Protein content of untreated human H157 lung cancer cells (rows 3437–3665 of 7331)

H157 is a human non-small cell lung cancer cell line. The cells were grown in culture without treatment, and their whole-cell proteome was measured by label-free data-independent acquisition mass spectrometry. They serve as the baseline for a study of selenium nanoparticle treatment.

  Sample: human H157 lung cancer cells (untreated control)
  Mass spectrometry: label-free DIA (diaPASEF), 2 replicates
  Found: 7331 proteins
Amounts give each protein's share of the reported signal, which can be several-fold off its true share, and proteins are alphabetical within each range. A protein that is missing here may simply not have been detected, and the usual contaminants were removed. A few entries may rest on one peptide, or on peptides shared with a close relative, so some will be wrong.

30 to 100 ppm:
gene	protein id
ABCB6	Q9NP58
ACSL4	O60488
ADI1	Q9BV57
AGL	P35573
ALG11	Q2TAA5
ALG8	Q9BVK2
ALKBH5	Q6P6C2
AMPD3	Q01432
ANAPC4	Q9UJX5
ANAPC7	Q9UJX3
ANXA13	P27216
APH1A	Q96BI3
ARHGEF18	Q6ZSZ5
ARMC6	Q6NXE6
B3GAT3	O94766
B4GAT1	O43505
BICD2	Q8TD16
BID	P55957
BNIP3	Q12983
C11orf54	Q9H0W9
C12orf57	Q99622
C1GALT1	Q9NS00
C8orf33	Q9H7E9
CACNA2D1	P54289
CAMK2G	Q13555
CC2D1B	Q5T0F9
CD320	Q9NPF0
CD55	P08174
CHMP6	Q96FZ7
CMSS1	Q9BQ75
CNOT10	Q9H9A5
CNPY4	Q8N129
COMMD9	Q9P000
CSNK1G1	Q9HCP0
CST3	P01034
CTCF	P49711
CTSA	P10619
CUSTOS	Q96C57
CYBC1	Q9BQA9
DCBLD2	Q96PD2
DCK	P27707
DCPS	Q96C86
DCTN6	O00399
DENND4C	Q5VZ89
DGUOK	Q16854
DHX33	Q9H6R0
DIP2B	Q9P265
DNAJB14	Q8TBM8
DPF2	Q92785
DST	Q03001
DVL2	O14641
EIF2D	P41214
ELP2	Q6IA86
ELP5	Q8TE02
EML1	O00423
EPDR1	Q9UM22
EPHB2	P29323
FAM177A1	Q8N128
FMNL1	O95466
FN1	P02751
FN3K	Q9H479
FN3KRP	Q9HA64
FTO	Q9C0B1
FTSJ1	Q9UET6
GET1	O00258
GGA3	Q9NZ52
GJA1	P17302
GOLGB1	Q14789
GOLIM4	O00461
GTF2E1	P29083
GTF2H2	Q13888
GTF3C2	Q8WUA4
GTPBP10	A4D1E9
HBS1L	Q9Y450
HFE	Q30201
HINT3	Q9NQE9
HIP1	O00291
HNRNPLL	Q8WVV9
HPS6	Q86YV9
HSPA12A	O43301
IAH1	Q2TAA2
IGF2BP2	Q9Y6M1
INTS13	Q9NVM9
INTS3	Q68E01
IPO11	Q9UI26
IRF2BPL	Q9H1B7
ITPK1	Q13572
KIAA2013	Q8IYS2
KIF3A	Q9Y496
LAPTM4A	Q15012
LDLR	P01130
LRBA	P50851
LRRC40	Q9H9A6
LSM1	O15116
MAD1L1	Q9Y6D9
MEAF6	Q9HAF1
MECR	Q9BV79
METTL14	Q9HCE5
MMUT	P22033
MOCS2	O96033
MORF4L2	Q15014
MOV10	Q9HCE1
MPHOSPH10	O00566
MPV17	P39210
MRGBP	Q9NV56
MRPL20	Q9BYC9
MSRA	Q9UJ68
MTCL1	Q9Y4B5
MTPAP	Q9NVV4
MTX3	Q5HYI7
NAT14	Q8WUY8
NCOR2	Q9Y618
NDUFAF5	Q5TEU4
NELFE	P18615
NIBAN1	Q9BZQ8
NLRX1	Q86UT6
NPC2	P61916
NRCAM	Q92823
NSUN5	Q96P11
NUDT16	Q96DE0
NUDT2	P50583
NUDT3	O95989
NUDT9	Q9BW91
PAK1	Q13153
PECR	Q9BY49
PEX16	Q9Y5Y5
PHAX	Q9H814
PHLDB2	Q86SQ0
PIGS	Q96S52
PIH1D1	Q9NWS0
PITHD1	Q9GZP4
PLAAT3	P53816
PLPP6	Q8IY26
PNPLA4	P41247
POGZ	Q7Z3K3
POLR2I	P36954
PPIL4	Q8WUA2
PPOX	P50336
PPP1R10	Q96QC0
PPP1R8	Q12972
PPP4R1	Q8TF05
PRKAB1	Q9Y478
PRKCI	P41743
PRPF38A	Q8NAV1
PSMB8	P28062
PSMG3	Q9BT73
PTDSS1	P48651
PTPN12	Q05209
PUM2	Q8TB72
PYCR3	Q53H96
QPCTL	Q9NXS2
RAVER1	Q8IY67
RBM7	Q9Y580
RBMS1	P29558
RFC3	P40938
RIMOC1	A6NDU8
RIOK3	O14730
RIOX1	Q9H6W3
RNASEH2C	Q8TDP1
RNF14	Q9UBS8
RPF1	Q9H9Y2
RPRD1A	Q96P16
SAMD4B	Q5PRF9
SEC24D	O94855
SELENOS	Q9BQE4
SENP3	Q9H4L4
SETD3	Q86TU7
SFT2D3	Q587I9
SGF29	Q96ES7
SH2D4A	Q9H788
SHKBP1	Q8TBC3
SIN3A	Q96ST3
SKIC3	Q6PGP7
SMAD4	Q13485
SMARCA1	P28370
SMC5	Q8IY18
SMN1	Q16637
SMPD4	Q9NXE4
SMYD5	Q6GMV2
SNAPIN	O95295
SNF8	Q96H20
SNX11	Q9Y5W9
SNX15	Q9NRS6
SPAG1	Q07617
SPART	Q8N0X7
SPATA20	Q8TB22
SPRYD7	Q5W111
SREK1	Q8WXA9
SRPK1	Q96SB4
SRSF4	Q08170
STAG2	Q8N3U4
STAT5B	P51692
STAU2	Q9NUL3
SULT1A3	P0DMM9
SYNM	O15061
SYNPO	Q8N3V7
TAF7	Q15545
TBC1D4	O60343
TBC1D8	O95759
TCIRG1	Q13488
TELO2	Q9Y4R8
TFB1M	Q8WVM0
THOC5	Q13769
TIA1	P31483
TMEM41A	Q96HV5
TMX4	Q9H1E5
TNFRSF1A	P19438
TRABD	Q9H4I3
TRIQK	Q629K1
TSC22D1	Q15714
TSR3	Q9UJK0
TTC19	Q6DKK2
TTC4	O95801
TXNRD2	Q9NNW7
UBA5	Q9GZZ9
UBE2R2	Q712K3
UEVLD	Q8IX04
UNC119	Q13432
UNC93B1	Q9H1C4
URI1	O94763
USP47	Q96K76
UTP11	Q9Y3A2
VAC14	Q08AM6
VIPAS39	Q9H9C1
VRK1	Q99986
WDR44	Q5JSH3
WDR48	Q8TAF3
YY1	P25490
ZNF787	Q6DD87